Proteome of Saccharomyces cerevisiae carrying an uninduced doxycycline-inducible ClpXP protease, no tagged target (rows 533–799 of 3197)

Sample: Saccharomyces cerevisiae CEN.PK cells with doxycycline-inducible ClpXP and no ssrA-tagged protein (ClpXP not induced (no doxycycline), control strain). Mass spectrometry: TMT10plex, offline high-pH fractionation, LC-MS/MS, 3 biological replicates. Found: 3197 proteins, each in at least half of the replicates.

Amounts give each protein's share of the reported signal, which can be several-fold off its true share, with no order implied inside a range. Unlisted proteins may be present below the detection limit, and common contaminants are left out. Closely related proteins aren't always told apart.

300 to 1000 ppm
Gene	Protein name
ABP1	Actin-binding protein
ACF2	Glucan endo-1,3-beta-D-glucosidase 2
ACO2	Homocitrate dehydratase, mitochondrial
ADH6	NADP-dependent alcohol dehydrogenase 6
ADP1	Probable ATP-dependent permease
AIM29	Altered inheritance rate of mitochondria protein 29
ALO1	D-arabinono-1,4-lactone oxidase
AMD1	AMP deaminase
APE3	Aminopeptidase Y
APL4	AP-1 complex subunit gamma-1
ARF1	ADP-ribosylation factor 1
ARO8	Aromatic/aminoadipate aminotransferase 1
ATG27	Autophagy-related protein 27
ATP3	ATP synthase subunit gamma, mitochondrial
ATP5	ATP synthase subunit 5, mitochondrial
ATP7	ATP synthase subunit d, mitochondrial
BCP1	Protein BCP1
BDF1	Bromodomain-containing factor 1
BLM10	Proteasome activator BLM10
BMH1	Protein BMH1
BRE1	E3 ubiquitin-protein ligase BRE1
CAF16	CCR4-associated factor 16
CCT6	T-complex protein 1 subunit zeta
CCT8	T-complex protein 1 subunit theta
CDC25	Cell division control protein 25
CDC33	Eukaryotic translation initiation factor 4E
CDC48	Cell division control protein 48
CET1	mRNA-capping enzyme subunit beta
CHS3	Chitin synthase 3
CIS3	Cell wall mannoprotein CIS3
CIT1	Citrate synthase, mitochondrial
CLC1	Clathrin light chain
CMK2	Calcium/calmodulin-dependent protein kinase II
CMS1	Protein CMS1
CPR3	Peptidyl-prolyl cis-trans isomerase C, mitochondrial
CUB1	Cu(2+) suppressing and bleomycin sensitive protein 1
CWH43	Protein CWH43
DBP7	ATP-dependent RNA helicase DBP7
DEF1	RNA polymerase II degradation factor 1
DHR2	Probable ATP-dependent RNA helicase DHR2
DIM1	Dimethyladenosine transferase
DIS3	Exosome complex exonuclease DIS3
DJP1	DnaJ-like protein 1
DNF1	Phospholipid-transporting ATPase DNF1
DOA1	Protein DOA1
DOP1	Protein DOP1
DRS1	ATP-dependent RNA helicase DRS1
DUT1	Deoxyuridine 5'-triphosphate nucleotidohydrolase
ECM1	Shuttling pre-60S factor ECM1
ECM14	Inactive metallocarboxypeptidase ECM14
ECM29	Proteasome component ECM29
EFG1	rRNA-processing protein EFG1
EFM5	Protein-lysine N-methyltransferase EFM5
ELO3	Fatty acid elongase 3
EMC2	ER membrane protein complex subunit 2
EMP47	Protein EMP47
EMW1	Essential for maintenance of the cell wall protein 1
ENT3	Epsin-3
ERB1	Ribosome biogenesis protein ERB1
ERG1	Squalene epoxidase ERG1
ERG11	Lanosterol 14-alpha demethylase CYP51
ERG25	C-4 methylsterol oxidase ERG25
ERG26	Sterol-4-alpha-carboxylate 3-dehydrogenase ERG26, decarboxylating
FAA3	Long-chain-fatty-acid--CoA ligase 3
FAA4	Long-chain-fatty-acid--CoA ligase 4
FLC2	Flavin carrier protein 2
FRD1	Fumarate reductase 1
GAS5	1,3-beta-glucanosyltransferase GAS5
GBP2	Serine/arginine (SR)-type shuttling mRNA binding protein GBP2
GCD10	tRNA (adenine(58)-N(1))-methyltransferase non-catalytic subunit TRM6
GDI1	Rab GDP-dissociation inhibitor
GPA1	Guanine nucleotide-binding protein alpha-1 subunit
GPT2	Glycerol-3-phosphate O-acyltransferase 2
GRE3	NADPH-dependent aldose reductase GRE3
GSF2	Glucose-signaling factor 2
GSH1	Glutamate--cysteine ligase
GUA1	GMP synthase [glutamine-hydrolyzing]
HCA4	ATP-dependent RNA helicase HCA4
HIS7	Imidazole glycerol phosphate synthase hisHF
HLJ1	Protein HLJ1
HRR25	Casein kinase I homolog HRR25
HTA1	Histone H2A.1
HXK1	Hexokinase-1
IDH1	Isocitrate dehydrogenase [NAD] subunit 1, mitochondrial
IFA38	Very-long-chain 3-oxoacyl-CoA reductase
IKI3	Elongator complex protein 1
ILV2	Acetolactate synthase catalytic subunit, mitochondrial
IMP3	U3 small nucleolar ribonucleoprotein protein IMP3
INH1	F(1)-ATPase inhibitor IF(1), mitochondrial
ISW2	ISWI chromatin-remodeling complex ATPase ISW2
KAP123	Importin subunit beta-4
KRR1	KRR1 small subunit processome component
KTR1	Alpha-1,2 mannosyltransferase KTR1
LAA1	AP-1 accessory protein LAA1
LIP5	Lipoyl synthase, mitochondrial
LOC1	60S ribosomal subunit assembly/export protein LOC1
LSG1	Large subunit GTPase 1
LYS21	Homocitrate synthase, mitochondrial
MAK16	Protein MAK16
MAK21	Ribosome biogenesis protein MAK21
MCM3	DNA replication licensing factor MCM3
MDM38	Mitochondrial distribution and morphology protein 38
MES1	Methionine--tRNA ligase, cytoplasmic
MET18	DNA repair/transcription protein MET18/MMS19
MGE1	GrpE protein homolog, mitochondrial
MNN1	Alpha-1,3-mannosyltransferase MNN1
MOD5	tRNA dimethylallyltransferase
MRI1	Methylthioribose-1-phosphate isomerase
MSC6	Meiotic sister-chromatid recombination protein 6, mitochondrial
MSH2	DNA mismatch repair protein MSH2
MSN5	Protein MSN5
MYO4	Myosin-4
NAN1	NET1-associated nuclear protein 1
NDC1	Nucleoporin NDC1
NHP6B	Non-histone chromosomal protein 6B
NMA111	Pro-apoptotic serine protease NMA111
NMD2	Nonsense-mediated mRNA decay protein 2
NMD3	60S ribosomal export protein NMD3
NOP2	25S rRNA (cytosine(2870)-C(5))-methyltransferase
NPA3	GPN-loop GTPase 1
NPL3	Serine/arginine (SR)-type shuttling mRNA binding protein NPL3
NUP192	Nucleoporin NUP192
OAC1	Mitochondrial oxaloacetate transport protein
OM45	Mitochondrial outer membrane protein OM45
OXP1	5-oxoprolinase
PBR1	Uncharacterized oxidoreductase YNL181W
PDI1	Protein disulfide-isomerase
PDR5	Pleiotropic ABC efflux transporter of multiple drugs
PDS5	Sister chromatid cohesion protein PDS5
PET123	Small ribosomal subunit protein mS26
PEX25	Peroxisomal membrane protein PEX25
PIS1	CDP-diacylglycerol--inositol 3-phosphatidyltransferase
PMC1	Calcium-transporting ATPase 2
PMT1	Dolichyl-phosphate-mannose--protein mannosyltransferase 1
PMT4	Dolichyl-phosphate-mannose--protein mannosyltransferase 4
PRE2	Proteasome subunit beta type-5
PRE3	Proteasome subunit beta type-1
PRE4	Proteasome subunit beta type-7
PRE6	Proteasome subunit alpha type-4
PSA1	Mannose-1-phosphate guanyltransferase
PWP2	Periodic tryptophan protein 2
QCR2	Cytochrome b-c1 complex subunit 2, mitochondrial
RAD23	UV excision repair protein RAD23
RET1	DNA-directed RNA polymerase III subunit RPC2
RFC2	Replication factor C subunit 2
RFC3	Replication factor C subunit 3
RIM2	Mitochondrial pyrimidine nucleotide transporter RIM2
RKI1	Ribose-5-phosphate isomerase
RNR2	Ribonucleoside-diphosphate reductase small chain 1
RPF2	Ribosome biogenesis protein RPF2
RPL36B	Large ribosomal subunit protein eL36B
RPN8	26S proteasome regulatory subunit RPN8
RPO31	DNA-directed RNA polymerase III subunit RPC1
RPT1	26S proteasome regulatory subunit 7 homolog
RSA4	Ribosome assembly protein 4
RSC8	Chromatin structure-remodeling complex protein RSC8
RSM23	Small ribosomal subunit protein mS29
RSM7	Small ribosomal subunit protein uS7m
RVB1	RuvB-like protein 1
RVB2	RuvB-like protein 2
RVS161	Reduced viability upon starvation protein 161
SAM3	S-adenosylmethionine permease SAM3
SBH2	Protein transport protein SBH2
SDH5	Succinate dehydrogenase assembly factor 2, mitochondrial
SDO1	Ribosome maturation protein SDO1
SEC14	SEC14 cytosolic factor
SEC31	Protein transport protein SEC31
SEC65	Signal recognition particle subunit SEC65
SEC66	Translocation protein SEC66
SEC8	Exocyst complex component SEC8
SEN1	Helicase SEN1
SFA1	S-(hydroxymethyl)glutathione dehydrogenase
SFH5	Phosphatidylinositol transfer protein SFH5
SGT2	Small glutamine-rich tetratricopeptide repeat-containing protein 2
SIM1	Probable secreted beta-glucosidase SIM1
SKI2	Antiviral helicase SKI2
SMC1	Structural maintenance of chromosomes protein 1
SNF1	Carbon catabolite-derepressing protein kinase
SNQ2	Protein SNQ2
SOD1	Superoxide dismutase [Cu-Zn]
SOF1	Protein SOF1
SPN1	Transcription factor SPN1
SRO9	RNA-binding protein SRO9
SRP40	Suppressor protein SRP40
SRP54	Signal recognition particle subunit SRP54
SRP68	Signal recognition particle subunit SRP68
SSD1	Protein SSD1
STT4	Phosphatidylinositol 4-kinase STT4
TAF14	Transcription initiation factor TFIID subunit 14
TAN1	tRNA acetyltransferase TAN1
TBF1	Protein TBF1
TCB1	Tricalbin-1
THO2	THO complex subunit 2
THR1	Homoserine kinase
TIF11	Eukaryotic translation initiation factor 1A
TMA20	Translation machinery-associated protein 20
TOM70	Mitochondrial import receptor subunit TOM70
TPA1	Prolyl 3,4-dihydroxylase TPA1
TRM3	tRNA (guanosine(18)-2'-O)-methyltransferase
TSR1	Ribosome biogenesis protein TSR1
TUF1	Elongation factor Tu, mitochondrial
UBP2	Ubiquitin carboxyl-terminal hydrolase 2
UGP1	UTP--glucose-1-phosphate uridylyltransferase
URB2	Nucleolar pre-ribosomal-associated protein 2
UTP15	U3 small nucleolar RNA-associated protein 15
UTP21	U3 small nucleolar RNA-associated protein 21
UTP25	U3 small nucleolar RNA-associated protein 25
VMA2	V-type proton ATPase subunit B
VPS17	Vacuolar protein sorting-associated protein 17
VPS24	Vacuolar protein-sorting-associated protein 24
VSB1	Vacuolar basic amino acid transporter VSB1
VTC1	Vacuolar transporter chaperone complex subunit 1
VTC2	Vacuolar transporter chaperone complex subunit 2
WTM1	Transcriptional modulator WTM1
YCP4	Flavoprotein-like protein YCP4
YDR248C	Probable gluconokinase
YGR026W	Uncharacterized membrane protein YGR026W
YGR130C	Uncharacterized protein YGR130C
YHR020W	Putative proline--tRNA ligase YHR020W
YKR018C	IML2-like protein YKR018C
YLR225C	Uncharacterized SVF1-like protein YLR225C
YME2	Mitochondrial escape protein 2
YNK1	Nucleoside diphosphate kinase
YNL040W	Putative alanyl-tRNA editing protein alaX
YOL098C	Uncharacterized protein YOL098C
ZEO1	Protein ZEO1
ZPR1	Zinc finger chaperone ZPR1

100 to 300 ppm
Gene	Name
AAT1	Aspartate aminotransferase, mitochondrial
ADE1	Phosphoribosylaminoimidazole-succinocarboxamide synthase
ARX1	Probable metalloprotease ARX1
BDH1	(R,R)-butanediol dehydrogenase
BET4	Geranylgeranyl transferase type-2 subunit alpha
BUD22	Bud site selection protein 22
CFT1	Protein CFT1
CPT1	Cholinephosphotransferase 1
DNM1	Dynamin-related protein DNM1
DOT5	Peroxiredoxin DOT5
END3	Actin cytoskeleton-regulatory complex protein END3
ENP2	Ribosome biogenesis protein ENP2
ENT5	Epsin-5
ERP3	Protein ERP3
FPR4	FK506-binding protein 4
FTR1	Plasma membrane iron permease
GCD2	Translation initiation factor eIF2B subunit delta
HAM1	Inosine triphosphate pyrophosphatase
HSP82	ATP-dependent molecular chaperone HSP82
LEC1	PX domain-containing protein LEC1
LYP1	Lysine-specific permease
PAM16	Mitochondrial import inner membrane translocase subunit TIM16
PGM1	Phosphoglucomutase 1
PUP1	Proteasome subunit beta type-2
RGR1	Mediator of RNA polymerase II transcription subunit 14
SAS10	Something about silencing protein 10
SER1	Phosphoserine aminotransferase
STE13	Dipeptidyl aminopeptidase A
TCB2	Tricalbin-2
TPS3	Trehalose synthase complex regulatory subunit TPS3
TRM10	tRNA (guanine(9)-N1)-methyltransferase
TRM732	tRNA (32-2'-O)-methyltransferase regulator TRM732
TYW1	S-adenosyl-L-methionine-dependent tRNA 4-demethylwyosine synthase
UBX7	UBX domain-containing protein 7
URA5	Orotate phosphoribosyltransferase 1
VID27	Vacuolar import and degradation protein 27
VPS16	Vacuolar protein sorting-associated protein 16
VPS4	Vacuolar protein sorting-associated protein 4
YLH47	LETM1 domain-containing protein YLH47, mitochondrial
YLR419W	Putative ATP-dependent RNA helicase YLR419W